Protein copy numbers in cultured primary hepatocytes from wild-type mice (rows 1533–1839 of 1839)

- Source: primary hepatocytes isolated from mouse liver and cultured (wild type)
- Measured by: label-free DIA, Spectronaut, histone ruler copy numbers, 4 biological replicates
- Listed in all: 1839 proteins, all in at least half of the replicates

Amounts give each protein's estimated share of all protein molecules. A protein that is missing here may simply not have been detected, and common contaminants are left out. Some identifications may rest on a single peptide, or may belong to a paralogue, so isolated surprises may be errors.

gene,name,share (ppm)
Elp3,Elongator complex protein 3,4
Hspbap1,HSPB1-associated protein 1,4
Serpinf1,Pigment epithelium-derived factor,4
Nfyc,Nuclear transcription factor Y subunit gamma,4
Bckdk,Branched-chain alpha-ketoacid dehydrogenase kinase,4
Plekha5,"Pleckstrin homology domain-containing, family A member 5",4
Dimt1,Dimethyladenosine transferase,3.9
Sorbs2,Sorbin and SH3 domain-containing protein 2,3.9
Chchd6,MICOS complex subunit Mic25,3.9
Gmpr2,GMP reductase 2,3.9
Exosc10,Exosome complex component 10,3.9
Bet1l,BET1-like protein,3.9
Nt5dc3,5'-nucleotidase domain-containing protein 3,3.9
Pea15,Astrocytic phosphoprotein PEA-15,3.9
Dhx29,ATP-dependent RNA helicase DHX29,3.8
Commd4,COMM domain-containing protein 4,3.8
Ccn1,CCN family member 1,3.8
Arglu1,Arginine and glutamate-rich protein 1,3.8
Sft2d1,Vesicle transport protein SFT2A,3.8
Setd3,Actin-histidine N-methyltransferase,3.8
Cdkn1b,Cyclin-dependent kinase inhibitor 1B,3.7
Lars2,"Probable leucine--tRNA ligase, mitochondrial",3.6
Wdr46,WD repeat-containing protein 46,3.6
Lpin2,Phosphatidate phosphatase LPIN2,3.6
Fn3krp,Ketosamine-3-kinase,3.6
Cebpb,CCAAT/enhancer-binding protein beta,3.5
Pex13,Peroxisomal membrane protein PEX13,3.5
Pcid2,PCI domain-containing protein 2,3.5
Phkb,Phosphorylase b kinase regulatory subunit beta,3.5
Srsf9,Serine/arginine-rich splicing factor 9,3.5
Mospd1,Motile sperm domain-containing protein 1,3.5
Trappc11,Trafficking protein particle complex subunit 11,3.5
Nup107,Nuclear pore complex protein Nup107,3.5
Gbf1,Golgi-specific brefeldin A-resistance guanine nucleotide exchange factor 1,3.5
Alkbh3,Alpha-ketoglutarate-dependent dioxygenase alkB homolog 3,3.5
Nudt18,8-oxo-dGDP phosphatase NUDT18,3.4
Tmub1,Transmembrane and ubiquitin-like domain-containing protein 1,3.4
Cers6,Ceramide synthase 6,3.4
Eif4e2,Eukaryotic translation initiation factor 4E type 2,3.4
Dnajc22,DnaJ homolog subfamily C member 22,3.4
Utp4,U3 small nucleolar RNA-associated protein 4 homolog,3.4
Faim,Fas apoptotic inhibitory molecule 1,3.4
Hic2,Hypermethylated in cancer 2 protein,3.4
Sympk,Symplekin,3.3
Col6a3,"Collagen, type VI, alpha 3",3.3
Erlin1,Erlin-1,3.3
Ascc1,Activating signal cointegrator 1 complex subunit 1,3.2
Ppig,Peptidyl-prolyl cis-trans isomerase G,3.2
Col1a2,Collagen alpha-2(I) chain,3.2
Niban1,Protein Niban 1,3.1
Slc17a6,Vesicular glutamate transporter 2,3.1
Hectd1,E3 ubiquitin-protein ligase HECTD1,3.1
Washc4,WASH complex subunit 4,3
Cdk7,Cyclin-dependent kinase 7,3
Farp2,"FERM, ARHGEF and pleckstrin domain-containing protein 2",3
Rpusd3,Mitochondrial mRNA pseudouridine synthase Rpusd3,3
Tapbpl,Tapasin-related protein,3
Pfn3,Profilin-3,2.9
Itm2b,Integral membrane protein 2B,2.9
Supt6h,Transcription elongation factor SPT6,2.8
Plekha6,Pleckstrin homology domain-containing family A member 6,2.8
Rtkn,Rhotekin,2.8
Cars2,"Probable cysteine--tRNA ligase, mitochondrial",2.8
Wdr11,WD repeat-containing protein 11,2.8
Acot6,Acyl-coenzyme A thioesterase 6,2.8
Xrcc6,X-ray repair cross-complementing protein 6,2.7
Bms1,"BMS1 homolog, ribosome assembly protein (Yeast)",2.7
Tmem86b,Lysoplasmalogenase TMEM86B,2.7
Nol12,Nucleolar protein 12,2.6
Sumo3,Small ubiquitin-related modifier 3,2.6
Acyp2,Acylphosphatase-2,2.6
Col4a2,Collagen alpha-2(IV) chain,2.6
Dhx30,ATP-dependent RNA helicase DHX30,2.6
Stra6l,Stimulated by retinoic acid gene 6 protein-like,2.5
Fbxo4,F-box only protein 4,2.5
Rcc1l,RCC1-like G exchanging factor-like protein,2.5
Cpeb2,Cytoplasmic polyadenylation element-binding protein 2,2.5
S100a4,Protein S100-A4,2.5
Wdr13,WD repeat-containing protein 13,2.5
Rasgrp4,RAS guanyl-releasing protein 4,2.5
Dnajc1,DnaJ homolog subfamily C member 1,2.5
Dph1,2-(3-amino-3-carboxypropyl)histidine synthase subunit 1,2.4
Larp1b,"La ribonucleoprotein domain family, member 1B",2.4
Uap1,UDP-N-acetylhexosamine pyrophosphorylase,2.4
Reps1,RalBP1-associated Eps domain-containing protein 1,2.4
Gca,Grancalcin,2.4
Nol6,Nucleolar protein 6,2.4
Ttc37,Tetratricopeptide repeat domain 37,2.4
Vcpip1,Deubiquitinating protein VCPIP1,2.4
Rbmx,"RNA-binding motif protein, X chromosome",2.3
Fundc2,FUN14 domain-containing protein 2,2.3
Psme4,Proteasome activator complex subunit 4,2.3
Ascc2,Activating signal cointegrator 1 complex subunit 2,2.3
Rft1,Man(5)GlcNAc(2)-PP-dolichol translocation protein RFT1,2.2
Polr1e,DNA-directed RNA polymerase I subunit RPA49,2.2
Slc35f6,Solute carrier family 35 member F6,2.2
Utp6,U3 small nucleolar RNA-associated protein 6 homolog,2.2
Sgk2,Serine/threonine-protein kinase Sgk2,2.2
Col4a1,Collagen alpha-1(IV) chain,2.2
Dus3l,tRNA-dihydrouridine(47) synthase [NAD(P)(+)]-like,2.2
TCAIM,"T-cell activation inhibitor, mitochondrial",2.2
Ment,Protein MENT,2.1
Pum1,Pumilio homolog 1,2.1
Alg9,"Alpha-1,2-mannosyltransferase ALG9",2.1
Pelp1,"Proline-, glutamic acid- and leucine-rich protein 1",2.1
Noc3l,Nucleolar complex protein 3 homolog,2.1
Leprotl1,Leptin receptor overlapping transcript-like 1,2.1
Htatsf1,17S U2 SnRNP complex component HTATSF1,2.1
Rad23a,UV excision repair protein RAD23 homolog A,2
Sap30bp,SAP30-binding protein,2
Nadk,NAD kinase,2
Toe1,Target of EGR1 protein 1,2
Gpnmb,Transmembrane glycoprotein NMB,2
Nol10,Nucleolar protein 10,1.9
Mphosph6,M-phase phosphoprotein 6,1.9
Ube4b,Ubiquitin conjugation factor E4 B,1.9
Tma7,Translation machinery-associated protein 7,1.9
Znf830,Zinc finger protein 830,1.9
Junb,Transcription factor JunB,1.9
Vti1a,Vesicle transport through interaction with t-SNAREs homolog 1A,1.9
Mepce,7SK snRNA methylphosphate capping enzyme,1.9
Gemin2,Gem-associated protein 2,1.9
Mrm3,"rRNA methyltransferase 3, mitochondrial",1.8
Nek6,Serine/threonine-protein kinase Nek6,1.8
Tmem259,Membralin,1.8
Glmp,Glycosylated lysosomal membrane protein,1.8
Trmt10a,tRNA methyltransferase 10 homolog A,1.8
Rpap3,RNA polymerase II-associated protein 3,1.8
Ckap5,Cytoskeleton-associated protein 5,1.8
Slc35a1,CMP-sialic acid transporter,1.7
Scyl1,N-terminal kinase-like protein,1.7
Vps13c,Intermembrane lipid transfer protein VPS13C,1.7
Rrp8,Ribosomal RNA-processing protein 8,1.7
Stx6,Syntaxin-6,1.7
Hspg2,Basement membrane-specific heparan sulfate proteoglycan core protein,1.7
Gpr180,Integral membrane protein GPR180,1.6
Mpv17l,Mpv17-like protein,1.6
Syvn1,E3 ubiquitin-protein ligase synoviolin,1.6
Rab11fip2,Rab11 family-interacting protein 2,1.6
Fbxl20,F-box/LRR-repeat protein 20,1.6
Arf2,ADP-ribosylation factor 2,1.6
Ythdc1,YTH domain-containing protein 1,1.6
Gdf15,Growth/differentiation factor 15,1.6
Cyth3/Cyth2/Cyth1,Cytohesin-3,1.6
Shroom1,Protein Shroom1,1.5
Col14a1,Collagen alpha-1(XIV) chain,1.5
Marf1,Meiosis regulator and mRNA stability factor 1,1.5
Pank1/Pank3,Pantothenate kinase 1,1.5
D17h6s53e,Uncharacterized protein C6orf47 homolog,1.5
Dolpp1,Dolichyldiphosphatase 1,1.5
Ipo11,Importin-11,1.4
Nfxl1,"Nuclear transcription factor, X-box-binding-like 1",1.4
Ddx10,Probable ATP-dependent RNA helicase DDX10,1.4
Fastkd2,"FAST kinase domain-containing protein 2, mitochondrial",1.4
Alg1,Chitobiosyldiphosphodolichol beta-mannosyltransferase,1.4
Dcun1d5,DCN1-like protein 5,1.4
Col2a1,Collagen alpha-1(II) chain,1.3
Slco1a6,Solute carrier organic anion transporter family member 1A6,1.3
Marcksl1,MARCKS-related protein,1.3
Gtpbp6,Putative GTP-binding protein 6,1.3
Fam185a,Protein FAM185A,1.3
Map3k6,Mitogen-activated protein kinase kinase kinase 6,1.3
Edc3,Enhancer of mRNA-decapping protein 3,1.3
Deptor,DEP domain-containing mTOR-interacting protein,1.2
Nsun5,28S rRNA (cytosine-C(5))-methyltransferase,1.2
Tmc5,Transmembrane channel-like protein 5,1.2
Nbas,Neuroblastoma-amplified sequence,1.2
Cyp2j6,Cytochrome P450 2J6,1.2
Itfg1,T-cell immunomodulatory protein,1.2
Nol8,Nucleolar protein 8,1.2
Mms19,MMS19 nucleotide excision repair protein homolog,1.2
Polb,DNA polymerase beta,1.1
Clk3,Dual specificity protein kinase CLK3,1.1
Uros,Uroporphyrinogen-III synthase,1.1
Gatb,"Glutamyl-tRNA(Gln) amidotransferase subunit B, mitochondrial",1.1
Commd10,COMM domain-containing protein 10,1.1
Dpagt1,UDP-N-acetylglucosamine--dolichyl-phosphate N-acetylglucosaminephosphotransferase,1.1
Sun2,SUN domain-containing protein 2,1.1
Arhgef12,Rho guanine nucleotide exchange factor 12,1
Dolk,Dolichol kinase,1
Ttc19,"Tetratricopeptide repeat protein 19, mitochondrial",1
Abcc4,ATP-binding cassette sub-family C member 4,1
Adam9,Disintegrin and metalloproteinase domain-containing protein 9,0.99
Foxred1,FAD-dependent oxidoreductase domain-containing protein 1,0.98
Gripap1,GRIP1-associated protein 1,0.98
Raver1,Ribonucleoprotein PTB-binding 1,0.97
Mnat1,CDK-activating kinase assembly factor MAT1,0.97
Rbfox2/Rbfox1,RNA binding protein fox-1 homolog 2,0.97
Akap8l,A-kinase anchor protein 8-like,0.95
Slc35d2,Nucleotide sugar transporter SLC35D2,0.94
C1sa,Complement C1s-A subcomponent,0.93
Nhej1,Non-homologous end-joining factor 1,0.92
Akap11,A kinase (PRKA) anchor protein 11,0.9
Vps33a,Vacuolar protein sorting-associated protein 33A,0.89
Ranbp10,Ran-binding protein 10,0.85
Nelfcd,Negative elongation factor D,0.85
Phkg2,"Phosphorylase b kinase gamma catalytic chain, liver/testis isoform",0.83
Camk2d,Calcium/calmodulin-dependent protein kinase type II subunit delta,0.82
Gtpbp1,GTP-binding protein 1,0.8
Chmp7,Charged multivesicular body protein 7,0.76
Unc45a,Protein unc-45 homolog A,0.76
Mcrip2,MAPK regulated corepressor interacting protein 2,0.76
Slc9a6,Sodium/hydrogen exchanger 6,0.73
Sms,Spermine synthase,0.7
Eral1,"GTPase Era, mitochondrial",0.69
Oma1,"Metalloendopeptidase OMA1, mitochondrial",0.68
Oard1,ADP-ribose glycohydrolase OARD1,0.67
Pcdh1,Protocadherin 1,0.65
Gbp6,Guanylate-binding protein 6,0.65
F10,Coagulation factor X,0.64
Znfx1,NFX1-type zinc finger-containing protein 1,0.62
Ddx19b,DEAD (Asp-Glu-Ala-Asp) box polypeptide 19b,0.61
Specc1,Cytospin-B,0.61
Jak1,Tyrosine-protein kinase JAK1,0.61
Slc35e1,Solute carrier family 35 member E1,0.59
Mrc1,Macrophage mannose receptor 1,0.59
Nmnat1,Nicotinamide/nicotinic acid mononucleotide adenylyltransferase 1,0.59
Evi5,Ecotropic viral integration site 5 protein,0.58
Eipr1,EARP and GARP complex-interacting protein 1,0.58
Golm1,Golgi membrane protein 1,0.58
Slc19a2,Thiamine transporter 1,0.57
Lad1,Ladinin-1,0.53
Dnmt1,DNA (cytosine-5)-methyltransferase 1,0.52
Rint1,RAD50-interacting protein 1,0.52
Plpp1,Phospholipid phosphatase 1,0.52
Slc17a2,Sodium-dependent phosphate transport protein 3,0.52
Rps6ka1,Ribosomal protein S6 kinase alpha-1,0.51
Camsap3,Calmodulin-regulated spectrin-associated protein 3,0.49
Tmem168,Transmembrane protein 168,0.48
Ipo13,Importin-13,0.47
Nt5c3b,7-methylguanosine phosphate-specific 5'-nucleotidase,0.47
Sin3a,Paired amphipathic helix protein Sin3a,0.47
Col6a2,Collagen alpha-2(VI) chain,0.46
Mtmr1,Phosphatidylinositol-3-phosphate phosphatase MTMR1,0.46
Trappc8,Trafficking protein particle complex 8,0.46
Rbfa,"Putative ribosome-binding factor A, mitochondrial",0.44
Stat2,Signal transducer and activator of transcription 2,0.43
D2hgdh,"D-2-hydroxyglutarate dehydrogenase, mitochondrial",0.43
Daglb,Diacylglycerol lipase-beta,0.42
Ddit3,DNA damage-inducible transcript 3 protein,0.41
Rin1,Ras and Rab interactor 1,0.39
Usp30,Ubiquitin carboxyl-terminal hydrolase 30,0.38
Sorbs3,Vinexin,0.38
Vps13a,Intermembrane lipid transfer protein VPS13A,0.36
Mfsd1,Lysosomal dipeptide transporter MFSD1,0.36
Zfand3,AN1-type zinc finger protein 3,0.36
Orc4,Origin recognition complex subunit 4,0.35
Qsox2,Sulfhydryl oxidase 2,0.34
Epn2,Epsin-2,0.34
Cyb5d2,Neuferricin,0.33
Pnkd,Probable thioesterase PNKD,0.3
Slc22a4,Solute carrier family 22 member 4,0.3
Rcor3/Rcor1,REST corepressor 3,0.29
Ppfia1,"Protein tyrosine phosphatase, receptor type, f polypeptide (PTPRF),-interacting protein (liprin), alpha 1",0.29
Plekhg3,Pleckstrin homology domain-containing family G member 3,0.26
Nop53,Ribosome biogenesis protein NOP53,0.26
Gtf2h1,General transcription factor IIH subunit 1,0.25
Fam241a,Uncharacterized protein FAM241A,0.23
Rsrc2,Arginine/serine-rich coiled-coil protein 2,0.23
Golga1,Golgin subfamily A member 1,0.21
Tspoap1,Peripheral-type benzodiazepine receptor-associated protein 1,0.21
Dlg1,Disks large homolog 1,0.2
Ubl7,Ubiquitin-like protein 7,0.2
Taf8,Transcription initiation factor TFIID subunit 8,0.2
Kif1b,Kinesin-like protein KIF1B,0.19
Zfyve19,Abscission/NoCut checkpoint regulator,0.18
Mdn1,Midasin,0.17
Gemin4,Gem (Nuclear organelle) associated protein 4,0.17
Sp3,Transcription factor Sp3,0.17
Ppp1r12c,Protein phosphatase 1 regulatory subunit 12C,0.16
Arhgef10l,Rho guanine nucleotide exchange factor 10-like protein,0.15
Xpo4,Exportin-4,0.14
Fig4,Polyphosphoinositide phosphatase,0.14
Wdr33,pre-mRNA 3' end processing protein WDR33,0.13
Ikbke,Inhibitor of nuclear factor kappa-B kinase subunit epsilon,0.12
Slc48a1,Heme transporter HRG1,0.11
Dab2ip,Disabled homolog 2-interacting protein,0.11
Parg,Poly(ADP-ribose) glycohydrolase,0.1
Nme6,Nucleoside diphosphate kinase 6,0.1
Antkmt,Adenine nucleotide translocase lysine N-methyltransferase,0.097
Slc20a2,Sodium-dependent phosphate transporter 2,0.095
Ogfod1,Prolyl 3-hydroxylase OGFOD1,0.092
Syf2,Pre-mRNA-splicing factor SYF2,0.085
Ccnl1,Cyclin-L1,0.068
Cep170b,Centrosomal protein of 170 kDa protein B,0.066
Med23,Mediator of RNA polymerase II transcription subunit 23,0.066
Aven,Cell death regulator Aven,0.061
Ralbp1,RalA-binding protein 1,0.056
Hook1,Protein Hook homolog 1,0.052
Akap13,A-kinase anchor protein 13,0.046
Riok1,Serine/threonine-protein kinase RIO1,0.045
Htt,Huntingtin,0.044
Maged2,"Melanoma antigen, family D, 2",0.043
Sun1,SUN domain-containing protein 1,0.035
Skt,Sickle tail protein,0.031
Zfp36l1,mRNA decay activator protein ZFP36L1,0.027
Cnnm3,Metal transporter CNNM3,0.025
Wdr6,tRNA (34-2'-O)-methyltransferase regulator WDR6,0.024
Polr3b,DNA-directed RNA polymerase III subunit RPC2,0.023
Kif1c,Kinesin-like protein KIF1C,0.023
Ints2,Integrator complex subunit 2,0.018
St7,Suppressor of tumorigenicity 7 protein,0.017
Slc23a1,Solute carrier family 23 member 1,0.015
Nfx1,Transcriptional repressor NF-X1,0.014
Gimap8,GTPase IMAP family member 8,0.013
Zc3h4,Zinc finger CCCH domain-containing protein 4,0.0091
Usp36,Ubiquitin carboxyl-terminal hydrolase 36,0.0066